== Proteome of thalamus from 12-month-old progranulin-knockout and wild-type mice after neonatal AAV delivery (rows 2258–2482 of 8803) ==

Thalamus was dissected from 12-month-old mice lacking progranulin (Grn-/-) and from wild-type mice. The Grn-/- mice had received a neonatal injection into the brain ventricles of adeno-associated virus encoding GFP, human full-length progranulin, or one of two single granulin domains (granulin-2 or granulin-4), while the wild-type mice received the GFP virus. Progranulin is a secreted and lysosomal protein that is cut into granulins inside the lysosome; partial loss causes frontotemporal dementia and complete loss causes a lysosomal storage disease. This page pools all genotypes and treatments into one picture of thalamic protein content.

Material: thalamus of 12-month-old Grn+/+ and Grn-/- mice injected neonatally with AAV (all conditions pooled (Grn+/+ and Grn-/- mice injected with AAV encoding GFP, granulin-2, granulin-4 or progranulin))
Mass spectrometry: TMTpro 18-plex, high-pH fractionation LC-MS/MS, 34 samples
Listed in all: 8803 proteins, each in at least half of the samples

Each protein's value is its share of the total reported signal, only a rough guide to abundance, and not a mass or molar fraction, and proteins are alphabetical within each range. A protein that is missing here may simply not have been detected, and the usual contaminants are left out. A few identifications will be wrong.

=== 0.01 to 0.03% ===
gene	protein_id
Abi2	P62484
Acox1	Q9R0H0
Acyp2	P56375
Adam11	Q3TZE2
Agpat5	Q9D1E8
Alad	Q9DD05
Aldh3a2	Q8C3C9
Amer2	Q8CCJ4
Api5	O35841
Arfip1	G5E8V9
Arfip2	Q8K221
Arhgap39	H7BX46
Arih1	Q9Z1K5
Armc1	Q9D7A8
Armt1	A6H630
Atad1	Q9D5T0
Atg3	Q9CPX6
Atp8a2	P98200
Bag5	Q8CI32
Bcs1l	Q9CZP5
Blvrb	Q923D2
C4b	P01029
Cacna1c	A0A087WS40
Calcoco1	Q8CGU1
Capza1	Q5RKN9
Ccdc47	Q9D024
Ccdc93	E9QAD4
Ccz1	Q8C1Y8
Cdc5l	Q6A068
Cdipt	A0A0U1RP13
Cdk16	Q91WP4
Chga	P26339
Chmp1a	Q921W0
Cnn3	Q9DAW9
Cops7a	Q9CZ04
Coq9	Q8K1Z0
Cox7c	P17665
Cpm	Q80V42
Cpne3	Q8BT60
Cpne4	Q8BLR2
Cpsf6	Q6NVF9
Cryl1	Q99KP3
Cspg4	Q8VHY0
Cspg5	Q71M36
Ctps2	P70303
Cyth1	A2A517
D630045J12Rik	D3YTS3
Dag1	Q62165
Dgkb	Q6NS52
Dgkz	A2AHJ7
Dzank1	E9Q4Z6
Ech1	O35459
Epdr1	Q99M71
Ergic1	Q69ZP5
Ero1a	Q8R180
Esyt2	Q3TZZ7
Etnppl	Q8BWU8
Fabp7	Q5NDA4
Fahd1	Q8R0F8
Fam114a2	Q8VE88
Fam120c	Q8C3F2
Fam177a1	Q8BR63
Fbxo2	Q80UW2
Fga	E9PV24
Fis1	Q9CQ92
Fkbp15	Q6P9Q6
Fmr1	E9QNF5
Fn3k	Q9ER35
Fxr1	Q61584
Gatm	Q9D964
Gbf1	Q6DFZ1
Gfpt1	P47856
Ggct	Q9D7X8
Gmds	Q8K0C9
Gpc1	Q9QZF2
Gpcpd1	Q8C0L9
Grin2a	P35436
Gstm7	Q80W21
H1-2	P15864
Hnrnpdl	D3YTQ3
Hnrnph1	Q8C2Q7
Hnrnpll	Q921F4
Htatsf1	Q8BGC0
Igsf21	Q7TNR6
Ilk	O55222
Irgq	Q8VIM9
Iscu	Q9D7P6
Isyna1	Q9JHU9
Kcnc1	P15388
Kpna3	O35344
L2hgdh	Q91YP0
Lama1	P19137
Lama5	Q61001
Lin7c	O88952
Lman2	Q9DBH5
Lrrfip2	A0A1L1SSC0
Lrrtm1	Q8K377
Lypla1	J3QP56
Lztfl1	Q9JHQ5
Map3k5	O35099
Mbnl1	A0A0A6YWB0
Mdga2	B2RQF5
Mpst	Q99J99
Mtmr9	Q9Z2D0
Mtx3	D3YTP3
Myo1c	Q9WTI7
Naa25	Q8BWZ3
Nck2	O55033
Ndufb9	Q9CQJ8
Ndufs6	P52503
Necab2	Q91ZP9
Nexn	A0A0G2JEX1
Nit1	Q8VDK1
Nit2	Q9JHW2
Nrbp2	Q91V36
Nup155	Q3UL43
Olfm1	Q8R357
Otud7b	B2RUR8
Pcbp3	P57722
Pcdh7	E9Q2S0
Pdcd5	P56812
Phkb	Q7TSH2
Phldb1	E9PWB1
Pitpnb	Q8JZZ5
Pitpnm2	E9PYJ7
Pla2g7	Q60963
Plcd1	Q8R3B1
Plch2	H3BIW6
Pmm1	O35621
Ppip5k1	A2ARP1
Ppp2r5a	Q6PD03
Ppp2r5c	Q60996
Prkag2	Q91WG5
Psd2	Q6P1I6
Ptcd3	Q14C51
Ptpn5	P54830
Ptprf	A2A8L5
Pycr3	Q9DCC4
Rab23	Q9D4I9
Rab30	Q923S9
Rab3b	Q9CZT8
Rab8b	P61028
Rabgef1	Q9JM13
Ranbp3	A0A3B2WCL5
Rap2a	Q80ZJ1
Rbm25	B2RY56
Rmdn1	Q9DCV4
Rpl13a	P19253
Rpl28	Q5M9N5
rps14	O70569
Scarb2	O35114
Sec24b	Q80ZX0
Shmt2	Q9CZN7
Skic3	F8VPK0
Slc20a2	Q80UP8
Slc2a13	Q3UHK1
Slc30a1	Q60738
Slc38a3	Q9DCP2
Slc9a3r2	A0A0R4IZX2
Sms	P97355
Smu1	Q3UKJ7
Snrpa	Q62189
Snx3	Q9CSC2
Sorl1	O88307
Spon1	Q8VCC9
Srm	Q64674
Ssrp1	Q08943
Stk38l	Q7TSE6
Strn4	P58404
Stt3a	Q3TUR1
Stt3b	A0A0R4J0D3
Syt3	G3X9Y1
Tars2	Q3UQ84
Tars3	Q8BLY2
Tgm2	P21981
Tinagl1	Q99JR5
Tmed10	Q9D1D4
Tmem30a	Q8VEK0
Tmem35a	Q9D328
Tph2	Q8CGV2
Trappc6b	Q9D289
Trim32	Q8CH72
Trpm3	J9SQF3
Ttbk1	Q6PCN3
Ttc1	Q91Z38
Tubgcp2	A0A1B0GR08
Ube2k	P61087
Ube4a	G3X9Y5
Ube4b	Q9ES00
Ufl1	Q8CCJ3
Usp32	F8VPZ3
Vav3	Q9R0C8
Vcam1	Q8K0X1
Wdr91	Q7TMQ7
Wipf3	P0C7L0
Zer1	Q80ZJ6
Zfyve1	Q810J8
Zranb2	D3Z4U0

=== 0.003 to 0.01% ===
gene	protein_id
Ankrd17	E9Q804
Clvs1	Q9D4C9
Comtd1	Q8BIG7
Diras1	Q91Z61
Fkbp5	Q64378
Inpp5j	Q3TBW1
Insr	M4TKR7
Ist1	Q9CX00
Lrrfip1	Q3UZ39
Magi3	G5E8T6
Mta2	Q9R190
Naxe	Q8K4Z3
Pcm1	Q9R0L6
Pfdn6	Q03958
Polr2b	Q8CFI7
Ppp1r12c	Q3UMT1
Prmt8	Q6PAK3
Rab4b	Q91ZR1
Rufy2	Q8R4C2
Sap18	E9Q317
Scyl1	R4H4V1
Srsf6	Q3TWW8
Srsf7	Q8BL97
Stat3	P42227
Stmn3	O70166
Trim46	D3YXA6
Tsc22d1	D3Z0V7